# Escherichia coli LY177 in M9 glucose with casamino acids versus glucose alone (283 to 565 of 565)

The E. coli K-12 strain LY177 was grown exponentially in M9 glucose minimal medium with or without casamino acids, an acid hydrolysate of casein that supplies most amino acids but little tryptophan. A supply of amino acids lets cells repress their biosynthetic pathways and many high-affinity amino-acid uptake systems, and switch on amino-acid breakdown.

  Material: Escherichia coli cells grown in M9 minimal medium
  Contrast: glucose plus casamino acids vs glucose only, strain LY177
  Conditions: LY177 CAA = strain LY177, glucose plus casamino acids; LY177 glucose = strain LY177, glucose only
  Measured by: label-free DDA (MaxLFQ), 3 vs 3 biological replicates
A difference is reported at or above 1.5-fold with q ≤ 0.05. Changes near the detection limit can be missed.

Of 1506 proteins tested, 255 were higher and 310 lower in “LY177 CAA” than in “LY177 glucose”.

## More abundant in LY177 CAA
  cspA Cold shock protein CspA: 1.8-fold
  uup ATP-binding protein Uup: 1.8-fold
  mprA Transcriptional repressor MprA: 1.8-fold
  yhgF Protein YhgF: 1.8-fold
  rsfS Ribosomal silencing factor RsfS: 1.8-fold
  accC Biotin carboxylase: 1.8-fold
  yrfG GMP/IMP nucleotidase YrfG: 1.8-fold
  miaB tRNA-2-methylthio-N(6)-dimethylallyladenosine synthase: 1.8-fold
  wecC UDP-N-acetyl-D-mannosamine dehydrogenase: 1.8-fold
  ridA 2-iminobutanoate/2-iminopropanoate deaminase: 1.8-fold
  smpB SsrA-binding protein: 1.8-fold
  gsk Guanosine-inosine kinase: 1.8-fold
  rpsE Small ribosomal subunit protein uS5: 1.8-fold
  rpsT Small ribosomal subunit protein bS20: 1.7-fold
  yigI Medium/long-chain acyl-CoA thioesterase YigI: 1.7-fold
  yfiB Putative lipoprotein YfiB: 1.7-fold
  rpsI Small ribosomal subunit protein uS9: 1.7-fold
  pdxY Pyridoxal kinase PdxY: 1.7-fold
  udk Uridine kinase: 1.7-fold
  menB 1,4-dihydroxy-2-naphthoyl-CoA synthase: 1.7-fold
  lon Lon protease: 1.7-fold
  guaA GMP synthase [glutamine-hydrolyzing]: 1.7-fold
  pepB Peptidase B: 1.7-fold
  rpoD RNA polymerase sigma factor RpoD: 1.7-fold
  yiaF Uncharacterized protein YiaF: 1.7-fold
  alaA Glutamate-pyruvate aminotransferase AlaA: 1.7-fold
  rne Ribonuclease E: 1.7-fold
  purT Formate-dependent phosphoribosylglycinamide formyltransferase: 1.7-fold
  ratA Ribosome association toxin RatA: 1.7-fold
  yieH 6-phosphogluconate phosphatase: 1.7-fold
  yciN Protein YciN: 1.7-fold
  purK N5-carboxyaminoimidazole ribonucleotide synthase: 1.7-fold
  proS Proline--tRNA ligase: 1.7-fold
  fadL Long-chain fatty acid transport protein: 1.7-fold
  wbbK Putative glycosyltransferase WbbK: 1.7-fold
  rplN Large ribosomal subunit protein uL14: 1.7-fold
  htpG Chaperone protein HtpG: 1.7-fold
  aceE Pyruvate dehydrogenase E1 component: 1.7-fold
  rplP Large ribosomal subunit protein uL16: 1.7-fold
  yieP Uncharacterized HTH-type transcriptional regulator YieP: 1.7-fold
  mutM Formamidopyrimidine-DNA glycosylase: 1.7-fold
  rffG dTDP-glucose 4,6-dehydratase 2: 1.7-fold
  valS Valine--tRNA ligase: 1.7-fold
  pepD Cytosol non-specific dipeptidase: 1.7-fold
  tktA Transketolase 1: 1.6-fold
  yicC Endoribonuclease YicC: 1.6-fold
  trmJ tRNA (cytidine/uridine-2'-O-)-methyltransferase TrmJ: 1.6-fold
  tcyP L-cystine transporter TcyP: 1.6-fold
  purM Phosphoribosylformylglycinamidine cyclo-ligase: 1.6-fold
  secG Protein-export membrane protein SecG: 1.6-fold
  lepB Signal peptidase I: 1.6-fold
  leuS Leucine--tRNA ligase: 1.6-fold
  edd Phosphogluconate dehydratase: 1.6-fold
  rpmE Large ribosomal subunit protein bL31: 1.6-fold
  rplS Large ribosomal subunit protein bL19: 1.6-fold
  rlmN Dual-specificity RNA methyltransferase RlmN: 1.6-fold
  wbbI Beta-1,6-galactofuranosyltransferase WbbI: 1.6-fold
  gyrA DNA gyrase subunit A: 1.6-fold
  nrdA Ribonucleoside-diphosphate reductase 1 subunit alpha: 1.6-fold
  thyA Thymidylate synthase: 1.6-fold
  yggE Uncharacterized protein YggE: 1.6-fold
  mog Molybdopterin adenylyltransferase: 1.6-fold
  acpP Acyl carrier protein: 1.6-fold
  fbp Fructose-1,6-bisphosphatase class 1: 1.6-fold
  rnd Ribonuclease D: 1.6-fold
  oppA Periplasmic oligopeptide-binding protein OppA: 1.6-fold
  dxs 1-deoxy-D-xylulose-5-phosphate synthase: 1.6-fold
  rplK Large ribosomal subunit protein uL11: 1.6-fold
  nuoE NADH-quinone oxidoreductase subunit E: 1.6-fold
  nuoC NADH-quinone oxidoreductase subunit C/D: 1.6-fold
  rpsP Small ribosomal subunit protein bS16: 1.6-fold
  guaC GMP reductase: 1.6-fold
  purD Phosphoribosylamine--glycine ligase: 1.6-fold
  mpl UDP-N-acetylmuramate--L-alanyl-gamma-D-glutamyl-meso-2,6-diaminoheptandioate ligase: 1.6-fold
  rpsA Small ribosomal subunit protein bS1: 1.6-fold
  infB Translation initiation factor IF-2: 1.6-fold
  ppiD Periplasmic chaperone PpiD: 1.6-fold
  rplC Large ribosomal subunit protein uL3: 1.6-fold
  proP Proline/betaine transporter: 1.6-fold
  speA Biosynthetic arginine decarboxylase: 1.6-fold
  lgt Phosphatidylglycerol--prolipoprotein diacylglyceryl transferase: 1.6-fold
  gadA/gadB Glutamate decarboxylase alpha: 1.6-fold
  tig Trigger factor: 1.6-fold
  carA Carbamoyl phosphate synthase small chain: 1.6-fold
  folA Dihydrofolate reductase: 1.6-fold
  ttcA tRNA-cytidine(32) 2-sulfurtransferase: 1.6-fold
  rsmG Ribosomal RNA small subunit methyltransferase G: 1.6-fold
  potA Spermidine/putrescine import ATP-binding protein PotA: 1.6-fold
  rnpA Ribonuclease P protein component: 1.5-fold
  der GTPase Der: 1.5-fold
  tadA tRNA-specific adenosine deaminase: 1.5-fold
  queE 7-carboxy-7-deazaguanine synthase: 1.5-fold
  fabI Enoyl-[acyl-carrier-protein] reductase [NADH] FabI: 1.5-fold
  tsx Nucleoside-specific channel-forming protein Tsx: 1.5-fold
  glmS Glutamine--fructose-6-phosphate aminotransferase [isomerizing]: 1.5-fold
  ygiW Protein YgiW: 1.5-fold
  ppiC Peptidyl-prolyl cis-trans isomerase C: 1.5-fold
  wecB UDP-N-acetylglucosamine 2-epimerase: 1.5-fold
  epmA Elongation factor P--(R)-beta-lysine ligase: 1.5-fold
  mdoG Glucans biosynthesis protein G: 1.5-fold
  suhB Nus factor SuhB: 1.5-fold
  rimO Ribosomal protein uS12 methylthiotransferase RimO: 1.5-fold
  fabG 3-oxoacyl-[acyl-carrier-protein] reductase FabG: 1.5-fold
  deoD Purine nucleoside phosphorylase DeoD-type: 1.5-fold
  asnS Asparagine--tRNA ligase: 1.5-fold
  dsbB Disulfide bond formation protein B: 1.5-fold
  rpsM Small ribosomal subunit protein uS13: 1.5-fold
  gss Bifunctional glutathionylspermidine synthetase/amidase: 1.5-fold
  rlmI Ribosomal RNA large subunit methyltransferase I: 1.5-fold
  gltX Glutamate--tRNA ligase: 1.5-fold

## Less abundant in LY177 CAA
  yahK Aldehyde reductase YahK: 2.6-fold
  osmE Osmotically-inducible putative lipoprotein OsmE: 2.5-fold
  malE Maltose/maltodextrin-binding periplasmic protein: 2.5-fold
  tcyJ L-cystine-binding protein TcyJ: 2.5-fold
  ilvE Branched-chain-amino-acid aminotransferase: 2.5-fold
  grxB Glutaredoxin 2: 2.5-fold
  cysP Thiosulfate-binding protein: 2.5-fold
  yciE Protein YciE: 2.5-fold
  uspE Universal stress protein E: 2.5-fold
  cpxP Periplasmic protein CpxP: 2.4-fold
  yhbO Protein/nucleic acid deglycase 2: 2.4-fold
  thrA Bifunctional aspartokinase/homoserine dehydrogenase 1: 2.4-fold
  hisI Histidine biosynthesis bifunctional protein HisIE: 2.4-fold
  ilvA L-threonine dehydratase biosynthetic IlvA: 2.4-fold
  yafV Omega-amidase YafV: 2.4-fold
  gsiB Glutathione-binding protein GsiB: 2.4-fold
  tyrB Aromatic-amino-acid aminotransferase: 2.4-fold
  fbaB Fructose-bisphosphate aldolase class 1: 2.4-fold
  mpaA Murein peptide amidase A: 2.4-fold
  metL Bifunctional aspartokinase/homoserine dehydrogenase 2: 2.4-fold
  otsA Trehalose-6-phosphate synthase: 2.4-fold
  sufA Iron-sulfur cluster assembly protein SufA: 2.4-fold
  chaB Putative cation transport regulator ChaB: 2.4-fold
  pepT Peptidase T: 2.4-fold
  ompF Outer membrane porin F: 2.4-fold
  gltB Glutamate synthase [NADPH] large chain: 2.4-fold
  pntB NAD(P) transhydrogenase subunit beta: 2.3-fold
  dppD Dipeptide transport ATP-binding protein DppD: 2.3-fold
  yebE Inner membrane protein YebE: 2.3-fold
  yahO Uncharacterized protein YahO: 2.3-fold
  yceF 7-methyl-GTP pyrophosphatase: 2.3-fold
  aceA Isocitrate lyase: 2.3-fold
  copA Copper-exporting P-type ATPase: 2.3-fold
  yfcH Epimerase family protein YfcH: 2.3-fold
  btuE Thioredoxin/glutathione peroxidase BtuE: 2.3-fold
  ydcF Protein YdcF: 2.3-fold
  yciW Uncharacterized protein YciW: 2.3-fold
  aroD 3-dehydroquinate dehydratase: 2.2-fold
  msrA Peptide methionine sulfoxide reductase MsrA: 2.2-fold
  treA Periplasmic trehalase: 2.2-fold
  fadA 3-ketoacyl-CoA thiolase FadA: 2.2-fold
  yedF Putative sulfur carrier protein YedF: 2.2-fold
  yliI Aldose sugar dehydrogenase YliI: 2.2-fold
  modF ABC transporter ATP-binding protein ModF: 2.2-fold
  dkgA Methylglyoxal reductase DkgA: 2.2-fold
  msyB Acidic protein MsyB: 2.2-fold
  yqjG Glutathionyl-hydroquinone reductase YqjG: 2.2-fold
  treF Cytoplasmic trehalase: 2.2-fold
  agp Glucose-1-phosphatase: 2.1-fold
  azoR FMN-dependent NADH:quinone oxidoreductase: 2.1-fold
  gltA Citrate synthase: 2.1-fold
  tas Protein tas: 2.1-fold
  osmB Osmotically-inducible lipoprotein B: 2.1-fold
  tyrA T-protein: 2.1-fold
  malK Maltose/maltodextrin import ATP-binding protein MalK: 2.1-fold
  lrp Leucine-responsive regulatory protein: 2.1-fold
  gstA Glutathione S-transferase GstA: 2-fold
  ompT Protease 7: 2-fold
  tktB Transketolase 2: 2-fold
  ybbA Uncharacterized ABC transporter ATP-binding protein YbbA: 2-fold
  puuE 4-aminobutyrate aminotransferase PuuE: 2-fold
  ugpB sn-glycerol-3-phosphate-binding periplasmic protein UgpB: 2-fold
  mug G/U mismatch-specific DNA glycosylase: 2-fold
  ybjP Uncharacterized lipoprotein YbjP: 2-fold
  puuD Gamma-glutamyl-gamma-aminobutyrate hydrolase PuuD: 2-fold
  moaE Molybdopterin synthase catalytic subunit: 2-fold
  yjfP Esterase YjfP: 2-fold
  ycjG L-Ala-D/L-Glu epimerase: 1.9-fold
  ygeA Broad specificity amino-acid racemase YgeA: 1.9-fold
  yeiG S-formylglutathione hydrolase YeiG: 1.9-fold
  sufC Probable ATP-dependent transporter SufC: 1.9-fold
  yjdC HTH-type transcriptional regulator YjdC: 1.9-fold
  mdh Malate dehydrogenase: 1.9-fold
  uspA Universal stress protein A: 1.9-fold
  aspC Aspartate aminotransferase: 1.9-fold
  appA Phytase AppA: 1.9-fold
  znuA High-affinity zinc uptake system protein ZnuA: 1.9-fold
  yafK Putative L,D-transpeptidase YafK: 1.9-fold
  mtfA Mlc titration factor A: 1.9-fold
  ydgH Protein YdgH: 1.9-fold
  bisC Biotin sulfoxide reductase: 1.9-fold
  solA N-methyl-L-tryptophan oxidase: 1.9-fold
  yhbW Luciferase-like monooxygenase: 1.9-fold
  yaeH UPF0325 protein YaeH: 1.9-fold
  adhE Bifunctional aldehyde-alcohol dehydrogenase AdhE: 1.9-fold
  yciK Uncharacterized oxidoreductase YciK: 1.9-fold
  pxpA 5-oxoprolinase subunit A: 1.8-fold
  treC Trehalose-6-phosphate hydrolase: 1.8-fold
  menI 1,4-dihydroxy-2-naphthoyl-CoA hydrolase: 1.8-fold
  pfkB ATP-dependent 6-phosphofructokinase isozyme 2: 1.8-fold
  pheA Bifunctional chorismate mutase/prephenate dehydratase: 1.8-fold
  ybhB UPF0098 protein YbhB: 1.8-fold
  dld Quinone-dependent D-lactate dehydrogenase: 1.8-fold
  entB Enterobactin synthase component B: 1.8-fold
  tesA Thioesterase 1/protease 1/lysophospholipase L1: 1.8-fold
  moaB Molybdenum cofactor biosynthesis protein B: 1.8-fold
  ycaK Uncharacterized NAD(P)H oxidoreductase YcaK: 1.8-fold
  cysQ 3'(2'),5'-bisphosphate nucleotidase CysQ: 1.8-fold
  metN Methionine import ATP-binding protein MetN: 1.8-fold
  cutA Divalent-cation tolerance protein CutA: 1.8-fold
  yaeP UPF0253 protein YaeP: 1.8-fold
  cysC Adenylyl-sulfate kinase: 1.8-fold
  gcvR Glycine cleavage system transcriptional repressor: 1.8-fold
  aldA Lactaldehyde dehydrogenase: 1.8-fold
  rraA Regulator of ribonuclease activity A: 1.7-fold
  fpr Flavodoxin/ferredoxin--NADP reductase: 1.7-fold
  blc Outer membrane lipoprotein Blc: 1.7-fold
  dcp Dipeptidyl carboxypeptidase: 1.7-fold
  rsd Regulator of sigma D: 1.7-fold
  ybgI GTP cyclohydrolase 1 type 2 homolog: 1.7-fold
  moaD Molybdopterin synthase sulfur carrier subunit: 1.7-fold
  cdd Cytidine deaminase: 1.7-fold
  pgl 6-phosphogluconolactonase: 1.7-fold
  yqjD Uncharacterized protein YqjD: 1.7-fold
  ymjA Uncharacterized protein YmjA: 1.7-fold
  DNQ45_12795 Alcohol dehydrogenase YqhD: 1.7-fold
  metH Methionine synthase: 1.7-fold
  sseA 3-mercaptopyruvate sulfurtransferase: 1.7-fold
  tabA Toxin-antitoxin biofilm protein TabA: 1.7-fold
  poxB Pyruvate dehydrogenase [ubiquinone]: 1.7-fold
  yhhW Quercetin 2,3-dioxygenase: 1.7-fold
  ihfA Integration host factor subunit alpha: 1.7-fold
  gloA Lactoylglutathione lyase: 1.6-fold
  yqhD NADPH-dependent aldehyde reductase YqhD: 1.6-fold
  cysI Sulfite reductase [NADPH] hemoprotein beta-component: 1.6-fold
  katE Catalase HPII: 1.6-fold
  ghrB Glyoxylate/hydroxypyruvate reductase B: 1.6-fold
  cysJ Sulfite reductase [NADPH] flavoprotein alpha-component: 1.6-fold
  glcB Malate synthase G: 1.6-fold
  yciO Uncharacterized protein YciO: 1.6-fold
  gloB Hydroxyacylglutathione hydrolase GloB: 1.6-fold
  nadE NH(3)-dependent NAD(+) synthetase: 1.6-fold
  ggt Glutathione hydrolase proenzyme: 1.6-fold
  uspD Universal stress protein D: 1.6-fold
  ompA Outer membrane protein A: 1.6-fold
  msrC Free methionine-R-sulfoxide reductase: 1.6-fold
  yiiS UPF0381 protein YiiS: 1.6-fold
  yjgR Uncharacterized protein YjgR: 1.6-fold
  pxpB 5-oxoprolinase subunit B: 1.6-fold
  yccX Acylphosphatase: 1.6-fold
  yjjV Uncharacterized metal-dependent hydrolase YjjV: 1.6-fold
  uhpA Transcriptional regulatory protein UhpA: 1.6-fold
  aroL Shikimate kinase 2: 1.6-fold
  yccU Uncharacterized protein YccU: 1.6-fold
  ogt Methylated-DNA--protein-cysteine methyltransferase: 1.6-fold
  gabT 4-aminobutyrate aminotransferase GabT: 1.6-fold
  ybiB Uncharacterized protein YbiB: 1.6-fold
  amyA Cytoplasmic alpha-amylase: 1.6-fold
  rssB Regulator of RpoS: 1.6-fold
  gabD Succinate-semialdehyde dehydrogenase [NADP(+)] GabD: 1.6-fold
  cutC PF03932 family protein CutC: 1.6-fold
  cysK Cysteine synthase A: 1.6-fold
  yebF Protein YebF: 1.6-fold
  zapG Z-ring associated protein G: 1.6-fold
  aroB 3-dehydroquinate synthase: 1.6-fold
  ivy Inhibitor of vertebrate lysozyme: 1.5-fold
  deoA Thymidine phosphorylase: 1.5-fold
  rbsB Ribose import binding protein RbsB: 1.5-fold
  dacC D-alanyl-D-alanine carboxypeptidase DacC: 1.5-fold
  racR DNA-binding transcriptional repressor RacR: 1.5-fold
  malP Maltodextrin phosphorylase: 1.5-fold
  chbB PTS system N,N'-diacetylchitobiose-specific EIIB component: 1.5-fold
  qorB Quinone oxidoreductase 2: 1.5-fold
  gldA Glycerol dehydrogenase: 1.5-fold
  acnA Aconitate hydratase A: 1.5-fold
  luxS S-ribosylhomocysteine lyase: 1.5-fold
  glk Glucokinase: 1.5-fold
  dapB 4-hydroxy-tetrahydrodipicolinate reductase: 1.5-fold
  ygjR Uncharacterized oxidoreductase YgjR: 1.5-fold
  cpdA 3',5'-cyclic adenosine monophosphate phosphodiesterase CpdA: 1.5-fold
  nlpI Lipoprotein NlpI: 1.5-fold
  mltC Membrane-bound lytic murein transglycosylase C: 1.5-fold
  bepA Beta-barrel assembly-enhancing protease: 1.5-fold